## Succinate--CoA ligase (SUCLG1) in Macaca fascicularis

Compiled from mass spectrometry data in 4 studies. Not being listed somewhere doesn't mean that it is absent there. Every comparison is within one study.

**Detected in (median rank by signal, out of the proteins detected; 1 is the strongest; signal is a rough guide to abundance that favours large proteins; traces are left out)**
sperm [rank 150 of 1500 (1 study)]
liver [rank 330 of 4300 (1 study)]
cerebral cortex [rank 440 of 5300 (1 study)]
spinal cord [rank 470 of 5200 (1 study)]

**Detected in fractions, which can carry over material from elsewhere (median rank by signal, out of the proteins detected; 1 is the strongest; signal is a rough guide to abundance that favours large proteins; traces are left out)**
cerebral cortex, synaptosomes [rank 120 of 7900 (1 study)]